## E3 ubiquitin-protein ligase RFWD3 (RFWD3) in Homo sapiens

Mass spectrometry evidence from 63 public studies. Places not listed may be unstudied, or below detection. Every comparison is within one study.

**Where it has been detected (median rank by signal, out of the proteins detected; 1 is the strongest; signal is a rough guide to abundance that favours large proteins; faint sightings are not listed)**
• Ramos cells | rank 2200 of 6800 (1 study)
• A2780 cells | rank 2400 of 7300 (1 study)
• MD55A3 cells | rank 3200 of 7700 (1 study)
• OE33 cells | rank 3400 of 5500 (1 study)
• Jurkat cells | rank 4200 of 7500 (3 studies, 3200 to 5100)
• PANC-1 cells | rank 3700 of 5900 (1 study)
• Huh7 cells | rank 4900 of 9500 (2 studies, 2600 to 7100)
• NCI-H2030 cells | rank 4600 of 7900 (1 study)
• MIA PaCa-2 cells | rank 4400 of 7000 (1 study)
• WM239A cells | rank 4500 of 7200 (1 study)
• MDA-MB-468 cells | rank 5600 of 11000 (1 study)
• HEK293 cells | rank 5400 of 9800 (2 studies, 4300 to 6400)
• embryoid bodies | rank 5400 of 9500 (1 study)
• induced pluripotent stem cells | rank 5200 of 8800 (4 studies, 4500 to 5700)
• 1321N1 cells | rank 5800 of 11000 (1 study)
• D283 Med cells | rank 5500 of 9600 (1 study)
• K562 cells | rank 5100 of 8100 (3 studies, 3500 to 5700)
• Flp-In T-REx 293 cells | rank 5200 of 8300 (1 study)
• NALM-6 cells | rank 5400 of 8100 (1 study)
• trophectoderm-like cells | rank 5700 of 8600 (1 study)
• HCT116 cells | rank 6200 of 9700 (2 studies, 6100 to 6300)
• LPS141 cells | rank 5700 of 8200 (1 study)
• Merkel cell carcinoma xenograft tumor (Homo sapiens with Mus musculus) | rank 6700 of 11000 (1 study)
• SK-MEL-28 cells | rank 6800 of 11000 (1 study)
• T-REx-293 cells | rank 6200 of 8900 (1 study)
• LS180 cells | rank 7100 of 11000 (1 study)

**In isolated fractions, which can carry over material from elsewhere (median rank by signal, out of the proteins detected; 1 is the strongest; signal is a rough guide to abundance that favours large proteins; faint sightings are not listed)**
• H1299 cells, nuclear inclusions | rank 480 of 3300 (1 study)

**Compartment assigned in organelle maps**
• nucleus | NCI-H2009 cells, HEK293 cells
• cytosol, including cytoskeleton | HCC827 cells
• nucleosol | NCI-H322 cells

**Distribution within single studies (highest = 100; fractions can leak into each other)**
• BT-20 cells 100, SUM149PT cells 79, HCC38 cells 72, HCC1143 cells 70, down to T47D cells 50

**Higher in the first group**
• EBV infection (2 days) vs uninfected — primary B cells isolated from human peripheral blood and cultured — 1.8x (n=3)
• EBV infection (4 days) vs uninfected — primary B cells isolated from human peripheral blood and cultured — 2.3x (n=3)
• EBV infection (7 days) vs uninfected — primary B cells isolated from human peripheral blood and cultured — 1.8x (n=3)
• EBV infection (14 days) vs uninfected — primary B cells isolated from human peripheral blood and cultured — 1.8x (n=3)
• MG132 vs DMSO in complete medium — human HEK293T cells — 3x (n=4)
• MG132 vs DMSO in cysteine-free medium — human HEK293T cells — 2.8x (n=4)
• 6 h (S phase) vs 0 h after release from palbociclib arrest — human hTERT-RPE-1 cells synchronised with palbociclib — 1.4x (n=2)
• 10 h (G2) vs 0 h after release from palbociclib arrest — human hTERT-RPE-1 cells synchronised with palbociclib — 1.4x (n=2)
• 15 h (M/early G1) vs 0 h after release from palbociclib arrest — human hTERT-RPE-1 cells synchronised with palbociclib — 1.5x (n=2)
• 8 uM Bortezomib (4 h) vs untreated, proliferative cells — human IMR90 lung fibroblasts — 1.8x (n=4)
• 8 uM Bortezomib (4 h) vs untreated, senescent cells — human IMR90 lung fibroblasts — 1.8x (n=4)
• iPSC 201B7 vs parental dermal fibroblasts — human induced pluripotent stem cells 201B7 vs human dermal fibroblasts HDF1388 in culture — quantified only in iPSC (n=3)
• chronic BRAF-inhibitor resistant vs parental, both DMSO-treated — human K029A melanoma cells — 1.4x (n=3)
• pitavastatin plus GGPP vs pitavastatin alone, in BRAF-inhibitor resistant cells — human K029A melanoma cells — 1.7x (n=3)
• ATP6V1E1 knockdown vs non-targeting control — lysosomes isolated by Lyso-IP from human K562 CRISPRi cells (total lysosomal extract) — 1.5x (n=3)
• large cell neuroendocrine carcinoma vs adenocarcinoma — early-stage non-small cell lung cancer tumours — 1.6x (n=10)
• 100 nM carfilzomib (4 h) vs DMSO — human OPM2 multiple myeloma cells — 1.3x (n=3)

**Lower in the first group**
• gefitinib (48 h) vs untreated, both with control siRNA — human A431 epidermoid carcinoma cells — 1.5x (n=3)
• A. baumannii outer membrane vesicles (100 μg/ml, 3 h) vs PBS — human A549 lung epithelial cells — 1.9x (n=5)
• SARS-CoV-2 infection (24 h) vs mock — human Calu-3 cells — 1.4x (n=3)
• Torin vs DMSO — cultured human cells (FamC set) — 1.3x (n=4)
• Torin plus ATR inhibitor vs Torin alone — cultured human cells (FamB set) — 1.5x (n=4)
• embryoid bodies vs iPSCs — embryoid bodies differentiated from human hi12 iPSCs vs human hi12 induced pluripotent stem cells — 1.9x (n=3)
• embryoid body differentiation vs undifferentiated stem cells — embryoid bodies differentiated from human H9 embryonic stem cells vs human H9 embryonic stem cells — 1.7x (n=3)
• embryoid body differentiation vs undifferentiated stem cells — embryoid bodies differentiated from human HS980 embryonic stem cells vs human HS980 embryonic stem cells — 1.8x (n=3)
• BI03058451 (1 µM, 24 h) vs DMSO — human HEK293 cells — 1.8x (n=3)
• cycloheximide (100 µg/ml, 24 h) vs DMSO — human HEK293 cells — 1.7x (n=3)
• CC-885 (1 µM, 24 h) vs DMSO — human HEK293 cells — 1.6x (n=3)
• chronic heat stress 39 °C for 1 day vs 37 °C, wild type — human HEK293T cells — 2.6x (n=3)
• acetaminophen vs DMSO vehicle — human HepG2 hepatoma cells — 1.9x (n=3)
• RSL3 vs vehicle (DMSO) — human HT-1080 fibrosarcoma cells — 1.4x (n=3)
• PHD2 and GSTP1 double knockout vs control — human HT29 colorectal cancer cells — 2.1x (n=3)
• Inflachromene (5 days) vs untreated — proliferative early-passage human IMR90 lung fibroblasts — quantified only in untreated (n=3)
• induced hepatocytes vs iPSCs, both control — induced hepatocytes differentiated from human iPSCs in culture vs human induced pluripotent stem cells — quantified only in iPSC control (n=5)
• Ngn2-induced neurons (18 days) vs hiPSCs — human hiPSC-derived Ngn2-induced neurons vs human hiPSCs — 3.6x (n=2)
• day 2 vs day 0 of neuronal differentiation — H9 human embryonic stem cells differentiating into induced neurons by NGN2 induction — 1.8x (n=2)
• day 4 vs day 0 of neuronal differentiation — H9 human embryonic stem cells differentiating into induced neurons by NGN2 induction — 2.5x (n=2)
• day 6 vs day 0 of neuronal differentiation — H9 human embryonic stem cells differentiating into induced neurons by NGN2 induction — 2.5x (n=2)
• day 8 vs day 0 of neuronal differentiation — H9 human embryonic stem cells differentiating into induced neurons by NGN2 induction — 3x (n=2); this study has 2 more such comparisons
• day 7 of neuronal induction vs undifferentiated iPSCs — human iPSC-derived cells carrying doxycycline-inducible NGN2, cultured feeder-free — quantified only in iPSC (n=3)
• day 14 of neuronal induction vs undifferentiated iPSCs — human iPSC-derived cells carrying doxycycline-inducible NGN2, cultured feeder-free — quantified only in iPSC (n=3)
• day 3 of neuronal differentiation vs undifferentiated iPSCs — human KOLF2.1J iPSCs differentiated into neurons in culture — 2.9x (n=5)
• day 7 of neuronal differentiation vs undifferentiated iPSCs — human KOLF2.1J iPSCs differentiated into neurons in culture — quantified only in day 0 (n=5)
• day 10 of neuronal differentiation vs undifferentiated iPSCs — human KOLF2.1J iPSCs differentiated into neurons in culture — quantified only in day 0 (n=5)
• day 14 of neuronal differentiation vs undifferentiated iPSCs — human KOLF2.1J iPSCs differentiated into neurons in culture — quantified only in day 0 (n=5); this study has 2 more such comparisons
• pitavastatin (24 h) vs DMSO, in BRAF-inhibitor resistant cells — human K029A melanoma cells — 1.7x (n=3)
• pitavastatin (24 h) vs DMSO, in LacZ-expressing cells — chronically BRAF-inhibitor adapted human K029A melanoma cells — 1.5x (n=3)
• IFNγ (250 U/ml, 48 h) vs untreated — human MD55A3 melanoma cells — 6.3x (n=2)
• palbociclib (24 h) vs DMSO — human MM.1S multiple myeloma cells — 1.6x (n=2)
• IFN-γ (48 h) vs no IFN-γ, both with negative control siRNA — human NCI-H1944 lung adenocarcinoma cells — 1.4x (n=3)
• EZH2 inhibitor vs DMSO — human OCI-Ly18 diffuse large B cell lymphoma cells — 5.9x (n=4)
• radioresistant OE33R vs parental radiosensitive OE33P — human OE33 oesophageal adenocarcinoma cells — 1.6x (n=4)
• doxycycline-induced CDS2 knockout vs DMSO vehicle — human OMM2.5 uveal melanoma cells expressing Cas9 with a doxycycline-inducible CDS2 sgRNA — 1.8x (n=3)
• vvDD-IL2 vaccinia virus infection vs mock — human PANC-1 pancreatic carcinoma cells — 1.5x (n=4)
• RMC-7977 (24 h) vs DMSO — human PANC-1 pancreatic cancer cells — 1.9x (n=3)
• RMC-7977 (168 h) vs DMSO — human PANC-1 pancreatic cancer cells — 1.8x (n=3)
• 5 uM brequinar (24 h) vs DMSO — human PaTu-8902 pancreatic cancer cells — 1.4x (n=3)
• 5 uM brequinar (24 h) vs DMSO — human PaTu-8988T pancreatic cancer cells — 2.3x (n=3)
• differentiation for 10 days vs undifferentiated, wild type — human SH-SY5Y neuroblastoma cells — quantified only in WT undifferentiated (n=3)
• hypoxia vs normoxia, both at pH 6.4 — human SW1222 colorectal cancer cells — 1.9x (n=3)
• acidic pH 6.4 vs pH 7.4, both in hypoxia — human SW1222 colorectal cancer cells — 1.7x (n=3)
• MVA infection (4 h) vs mock-infected (4 h) — PMA-differentiated human THP-1 macrophages — 1.5x (n=2)
• MVA infection (12 h) vs mock-infected (12 h) — PMA-differentiated human THP-1 macrophages — 2.1x (n=2)
• MVA infection with cytosine arabinoside (12 h) vs mock-infected (12 h) — PMA-differentiated human THP-1 macrophages — 1.8x (n=2)
• 2% DMSO vs N2B27 medium without DMSO — human naive pluripotent stem cells differentiated in 2D culture toward trophectoderm — 1.5x

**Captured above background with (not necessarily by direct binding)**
• Strep-tagged ubiquitin pull-down vs empty beads — Strep-Tactin pull-downs from human HEK293T whole cell extract — quantified only in Ub wild type (n=3)
• GFP-TRIB3 N-terminal deletion pull-down vs GFP alone — anti-GFP pull-downs from human HEK293T cells transiently expressing GFP-fusion proteins — quantified only in TRIB3 dN (n=3)
• GFP-TRIB3 C-terminal deletion pull-down vs GFP alone — anti-GFP pull-downs from human HEK293T cells transiently expressing GFP-fusion proteins — quantified only in TRIB3 dC (n=3)
• MYB ChIP vs IgG ChIP, both dTAG-treated — ChIP pull-downs of crosslinked chromatin from human Jurkat cells — quantified only in dTAG MYB (n=4)

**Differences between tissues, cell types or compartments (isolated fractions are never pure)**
• HepG2 cells vs PH5CH hepatocytes — Homo sapiens — 2.1x lower (n=3)